Saccharomyces cerevisiae Ubiquitin carboxyl-terminal hydrolase 13 (UBP13)

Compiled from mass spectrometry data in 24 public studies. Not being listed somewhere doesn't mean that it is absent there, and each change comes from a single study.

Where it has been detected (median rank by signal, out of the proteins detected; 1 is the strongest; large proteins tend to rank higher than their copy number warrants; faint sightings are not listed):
- cultured cells: #2400 of 4000 (19 studies, middle half 1900 to 2600)

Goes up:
- Saccharomyces cerevisiae anchor-away strain cells | 42 °C for 30 min vs 25 °C, Hsf1-depleted Msn2/4-deleted cells | 5.5x (n=3)

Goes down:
- wild-type Saccharomyces cerevisiae cells grown in SCD medium | tunicamycin (4 h) vs untreated | 1.6x (n=4)

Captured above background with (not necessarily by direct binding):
- streptavidin pull-downs of desthiobiotin-labeled proteins from Saccharomyces cerevisiae cells | DestniID-Odc1 proximity labeling vs empty-vector control | quantified only in DestniID-Odc1 (n=3)

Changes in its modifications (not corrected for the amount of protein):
- S261 phosphorylation (P38187): Saccharomyces cerevisiae cells grown in synthetic dextrose complete medium | rim15 deletion vs wild type, both treated with rapamycin for 1 h | 2.7x lower (n=3)
- S261 phosphorylation (P38187): Saccharomyces cerevisiae cells grown in synthetic dextrose complete medium | rapamycin for 1 h vs untreated, in npr1 deletion cells | 2.5x higher (n=3)
- S261 phosphorylation (P38187): Saccharomyces cerevisiae wild-type cells grown in synthetic dextrose complete medium | nitrogen starvation vs exponential growth, wild type | 1.8x higher (n=6)
- S353 phosphorylation (P38187): Saccharomyces cerevisiae BY4741 cells | starvation vs exponential growth | quantified only in Exponential (n=2)
- S45 and/or S48 phosphorylation (P38187): Saccharomyces cerevisiae BY4741 cells | starvation vs exponential growth | 2.7x lower (n=2)
- S463 phosphorylation (P38187): Saccharomyces cerevisiae wild-type cells grown in synthetic dextrose complete medium | nitrogen starvation vs exponential growth, wild type | 2.7x higher (n=6)